Title: Homo sapiens Protein KTI12 homolog (KTI12) (entries 1 to 167 of 334)

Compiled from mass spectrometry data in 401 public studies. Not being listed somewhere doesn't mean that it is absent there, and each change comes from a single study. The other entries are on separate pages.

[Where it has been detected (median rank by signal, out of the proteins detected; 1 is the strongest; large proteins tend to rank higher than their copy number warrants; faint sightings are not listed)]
tumor pericytes  no. 1300 of 5600 (1 study)
OPM-2 cells  no. 1700 of 8100 (1 study)
LP-1 cells  no. 2100 of 8100 (1 study)
JHOC-5 cells  no. 1900 of 6900 (2 studies, 980 to 2900)
AML cells  no. 2000 of 6200 (2 studies, 1800 to 2200)
placenta barrier model  no. 2200 of 7000 (1 study)
OV81.2 cells  no. 2200 of 7200 (1 study)
Flp-In 293 cells  no. 2400 of 7700 (1 study)
jejunal enteroids  no. 2300 of 6700 (1 study)
OECM-1 cells  no. 2300 of 6700 (1 study)
SK-MEL-28 cells  no. 3000 of 11000 (1 study)
SCaBER cells  no. 2200 of 5400 (1 study)
embryoid bodies  no. 3000 of 9500 (1 study)
hESC-derived organoids  no. 2600 of 7200 (1 study)
pancreatic cancer cells  no. 2600 of 7000 (2 studies, 2300 to 2900)
SK-MEL-147 cells  no. 2800 of 8000 (1 study)
trophectoderm-like cells  no. 2900 of 8600 (1 study)
DAOY cells  no. 2400 of 5900 (2 studies, 2300 to 2600)
Ramos cells  no. 2600 of 6700 (2 studies, 2400 to 2700)
1321N1 cells  no. 3300 of 11000 (1 study)
lymphoma cell lines  no. 3100 of 9100 (1 study)
THP-1 cells  no. 2500 of 5900 (12 studies, middle half 2100 to 3100)
naive pluripotent stem cells  no. 2100 of 4300 (1 study)
MD55A3 cells  no. 2900 of 7700 (1 study)
dermal fibroblasts  no. 2500 of 5900 (2 studies, 1100 to 4000)
THP-1 cells (Homo sapiens with Semliki Forest virus)  no. 2300 of 4900 (1 study)
SW480 and SW620 cells  no. 2000 of 3700 (1 study)
HL-60 cells  no. 2500 of 5500 (4 studies, 1800 to 3600)
NCI-H660 cells  no. 3400 of 9500 (1 study)
ES-2 cells  no. 2400 of 4800 (1 study)
BLM cells  no. 3100 of 7700 (1 study)
T-ALL cells  no. 3000 of 7500 (1 study)
HFFF2 cells (Homo sapiens with Human betaherpesvirus 5)  no. 2900 of 6800 (1 study)
AC16 cells (Homo sapiens with Severe acute respiratory syndrome coronavirus 2)  no. 2400 of 4400 (1 study)
HEK293T cells  no. 2900 of 6300 (24 studies, middle half 2600 to 3400)
A549-ACE2 cells  no. 2900 of 6300 (1 study)
U937 cells  no. 2700 of 5400 (6 studies, 2100 to 3900)
HEK293T cells (Homo sapiens with Severe acute respiratory syndrome coronavirus 2)  no. 2600 of 5200 (1 study)
cancer cell lines  no. 3100 of 7300 (1 study)
PSN1 cells  no. 3500 of 8900 (1 study)
A549 cells (Homo sapiens with Simian adenovirus Y25 with Severe acute respiratory syndrome coronavirus 2)  no. 3000 of 6400 (1 study)
QBI-293 cells  no. 3100 of 7000 (1 study)
VL-17A cells  no. 2900 of 6100 (1 study)
K562 cells  no. 2900 of 6200 (18 studies, middle half 2600 to 3400)
brain microvascular endothelial cells  no. 3000 of 6500 (2 studies, 2600 to 3500)
OCI-AML3 cells  no. 2500 of 4500 (2 studies, 1600 to 3400)
gingival fibroblasts (Homo sapiens with Human alphaherpesvirus 1)  no. 2700 of 5200 (1 study)
HMC3 cells  no. 3400 of 8200 (1 study)
THP-1 macrophages (Homo sapiens with Vaccinia virus)  no. 3200 of 7200 (1 study)
keratinocytes  no. 2200 of 3300 (1 study)
Ewing sarcoma cells  no. 3300 of 7300 (1 study)
A375 cells  no. 3100 of 6500 (8 studies, middle half 2700 to 3400)
SW620 cells  no. 3200 of 6800 (3 studies, 1900 to 4000)
Jurkat cells  no. 3200 of 6700 (12 studies, middle half 2900 to 3500)
RKO cells  no. 3100 of 6500 (6 studies, 2600 to 4100)
A549-ACE2 cells (Homo sapiens with Severe acute respiratory syndrome coronavirus 2)  no. 2900 of 5500 (2 studies, 2600 to 3200)
Flp-In T-REx 293 cells  no. 3600 of 8300 (1 study)
cultured breast cell line  no. 3300 of 6900 (1 study)
MDA-MB-231 cells  no. 3100 of 6000 (16 studies, middle half 2700 to 3900)
HEK293 cells  no. 3400 of 7100 (28 studies, middle half 3100 to 4100)
N/TERT keratinocytes  no. 2700 of 4700 (1 study)
HMy2.C1R cells  no. 3500 of 7700 (1 study)
HEL cells  no. 3000 of 5500 (1 study)
HepG2 cells  no. 3600 of 8000 (10 studies, middle half 3400 to 4600)
ML-2 cells  no. 3100 of 5800 (1 study)
H460 cells  no. 3300 of 6500 (1 study)
THP-1 macrophages  no. 3000 of 5500 (5 studies, 2600 to 3800)
SUM159PT cells  no. 3300 of 6400 (3 studies, 2900 to 4200)
UT-7 cells  no. 3100 of 5900 (1 study)
MEG-01 cells  no. 3500 of 7400 (1 study)
Hs 578T cells  no. 3100 of 5500 (1 study)
SK-N-BE(2) cells  no. 3400 of 6800 (2 studies, 2800 to 4000)
T2 cells  no. 2900 of 4700 (1 study)
skin organoid epidermis  no. 3500 of 7100 (1 study)
HFFF-TERT fibroblasts (Homo sapiens with Human betaherpesvirus 5)  no. 3700 of 7800 (1 study)
MM.1S cells  no. 3100 of 5600 (8 studies, middle half 3100 to 3700)
left ventricle  no. 3000 of 5000 (1 study)
SEM cells  no. 3800 of 8100 (1 study)
KYSE-270 cells  no. 3800 of 8300 (1 study)
cultured cancer cells  no. 3900 of 8300 (1 study)
blastocyst  no. 3200 of 5800 (1 study)
SK-MEL-239 cells  no. 2900 of 4700 (1 study)
Ishikawa cells  no. 3500 of 6800 (1 study)
mesenchymal stem cells  no. 3500 of 6900 (2 studies, 3000 to 4100)
HAP1 cells  no. 3600 of 7100 (10 studies, middle half 2500 to 4300)
SNU-C5 cells (Homo sapiens with Escherichia coli)  no. 4100 of 9100 (1 study)
SKOV3-IP1 cells  no. 3400 of 6300 (1 study)
colorectal cancer organoids  no. 3400 of 6400 (1 study)
U2OS cells  no. 3700 of 7500 (8 studies, middle half 3300 to 4400)
RS4;11 cells  no. 3300 of 5800 (1 study)
A2780 cells  no. 3800 of 7600 (2 studies, 3500 to 4000)
SW480 cells  no. 3800 of 7900 (5 studies, 3200 to 5800)
NCI-H2030 cells  no. 3500 of 6500 (2 studies, 3300 to 3700)
MOLT-4 cells  no. 3100 of 5000 (1 study)
OCI-AML2 cells  no. 3200 of 5200 (2 studies, 2500 to 3800)
HaCaT cells  no. 4000 of 8400 (3 studies, 3800 to 5100)
DLD-1 cells  no. 4200 of 8900 (3 studies, 3200 to 4300)
HFFF2 cells  no. 3600 of 6700 (1 study)
K029A cells  no. 3600 of 6600 (1 study)
KM12C cells  no. 3600 of 6800 (1 study)
NCI-H1975 cells  no. 3900 of 7900 (1 study)
EOL-1 cells  no. 3400 of 5900 (1 study)
SNU-C5 cells  no. 4000 of 8000 (1 study)
Kasumi-1 cells  no. 2900 of 4200 (1 study)
PL-21 cells  no. 3400 of 5700 (1 study)
A431 cells  no. 4000 of 8000 (2 studies, 3700 to 4300)
143B cells  no. 3000 of 4500 (1 study)
CD8+ CAR-T cells  no. 3600 of 6400 (1 study)
MDA-MB-468 cells  no. 4700 of 11000 (1 study)
jejunal mucosa  no. 3600 of 6400 (1 study)
MV4-11 cells  no. 3800 of 7000 (4 studies, 2700 to 4200)
SaOS-2 cells  no. 3800 of 7000 (1 study)
HEL92.1.7 cells  no. 3500 of 5800 (1 study)
LM2 cells  no. 3900 of 7400 (1 study)
ovarian clear cell carcinoma cells  no. 3600 of 6100 (1 study)
left atrium  no. 3300 of 5300 (1 study)
luminal progenitor cells  no. 3500 of 5800 (1 study)
NALM-6 cells  no. 4100 of 8100 (1 study)
prostate cancer cells  no. 4500 of 9600 (1 study)
DU145 cells  no. 3600 of 6200 (2 studies, 3400 to 3800)
A549-ACE2 cells (Homo sapiens with Severe acute respiratory syndrome-related coronavirus)  no. 3200 of 4800 (1 study)
AC16 cells  no. 3700 of 6500 (2 studies, 3600 to 3800)
SK-OV-3 cells  no. 3200 of 4800 (1 study)
BT-549 cells  no. 3900 of 7200 (2 studies, 3800 to 4100)
LNCaP cells  no. 4100 of 7700 (2 studies, 3800 to 4400)
germinal vesicle oocytes  no. 3600 of 6000 (1 study)
embryonic stem cells  no. 4400 of 9000 (3 studies, 4400 to 4900)
TIG-3 cells  no. 3800 of 6700 (1 study)
fibroblasts  no. 3500 of 5700 (2 studies, 2400 to 4600)
LS180 cells  no. 4800 of 11000 (1 study)
colon  no. 3200 of 4800 (1 study)
LM3 cells  no. 3400 of 5300 (1 study)
U1 cells (Homo sapiens with Human immunodeficiency virus 1)  no. 3800 of 6400 (1 study)
SW1463 cells  no. 4400 of 8600 (1 study)
U-87 MG cells  no. 4200 of 7900 (2 studies, 3500 to 4800)
SKM-1 cells  no. 3600 of 6000 (1 study)
CaOV3 cells  no. 3400 of 5000 (1 study)
HCT116 cells  no. 3900 of 6700 (14 studies, middle half 3500 to 4300)
cultured adipocytes  no. 3700 of 6000 (1 study)
organotypic epidermis  no. 3900 of 6700 (1 study)
COR-L24 cells  no. 4400 of 8500 (1 study)
RC-K8 cells  no. 4200 of 7800 (1 study)
ME-1 cells  no. 3600 of 5800 (1 study)
neural progenitor cells  no. 4200 of 7500 (2 studies, 4000 to 4300)
SK-MEL-2 cells  no. 3900 of 6600 (1 study)
NCI-H1568 cells  no. 4100 of 7200 (1 study)
LS1034 cells  no. 4300 of 7900 (1 study)
melanoma  no. 4100 of 7400 (2 studies, 4000 to 4300)
SIG-M5 cells  no. 3700 of 5800 (1 study)
OVCAR-8 cells  no. 3900 of 6300 (2 studies, 3700 to 4000)
A375R cells  no. 3600 of 5600 (1 study)
bronchial epithelial cells  no. 3600 of 5500 (1 study)
CD4+ CAR-T cells  no. 3500 of 5100 (1 study)
NB4 cells  no. 3800 of 6000 (1 study)
GAMG cells  no. 4100 of 7000 (2 studies, 3500 to 4600)
urothelial cells (Homo sapiens with BK polyomavirus)  no. 4200 of 7500 (1 study)
cervical squamous cell carcinoma cells  no. 3900 of 6300 (1 study)
EA.hy926 cells  no. 4300 of 7900 (2 studies, 4000 to 4700)
Caco-2 cells (Homo sapiens with Severe acute respiratory syndrome coronavirus 2)  no. 3500 of 5200 (3 studies, 3300 to 4900)
leukemic stem/progenitor cells  no. 4300 of 7800 (1 study)
IGROV1 cells  no. 3500 of 5200 (1 study)
glioma stem cells  no. 4500 of 8500 (2 studies, 4400 to 4600)
PLB-985 cells  no. 3800 of 5900 (1 study)
SET-2 cells  no. 3800 of 5900 (1 study)
NT2-D1 cells  no. 3500 of 5000 (1 study)
Huh7 cells (Homo sapiens with MERS coronavirus)  no. 4100 of 6900 (1 study)
Huh7 cells  no. 4400 of 7900 (6 studies, 3400 to 4700)